phosphoglucomutase (alpha-D-glucose-1,6-bisphosphate-dependent) (NCU10058), Neurospora crassa

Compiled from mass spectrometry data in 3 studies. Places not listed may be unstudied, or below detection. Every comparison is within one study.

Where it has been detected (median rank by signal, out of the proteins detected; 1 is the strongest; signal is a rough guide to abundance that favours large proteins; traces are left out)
• conidia  #78 of 3600 (1 study)
• mycelium  #89 of 3600 (1 study)
• cultured cells  #200 of 3200 (2 studies, 170 to 240)